== HNRNPCL3 – Heterogeneous nuclear ribonucleoprotein C-like 3 in Homo sapiens ==

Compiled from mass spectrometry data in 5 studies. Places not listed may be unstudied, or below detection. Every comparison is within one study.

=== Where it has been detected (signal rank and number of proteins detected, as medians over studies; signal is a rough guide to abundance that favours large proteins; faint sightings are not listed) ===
SEM cells [no. 58 of 8100 (1 study)]
SiHa cells [no. 260 of 1400 (1 study)]
C-33 A cells [no. 270 of 1400 (1 study)]
motor cortex [no. 1500 of 3000 (1 study)]

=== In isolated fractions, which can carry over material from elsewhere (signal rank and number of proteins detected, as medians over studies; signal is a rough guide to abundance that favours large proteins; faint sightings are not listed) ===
H69AR cells, membranes [no. 110 of 830 (1 study)]
BJ fibroblasts, protein aggregates [no. 240 of 1500 (1 study)]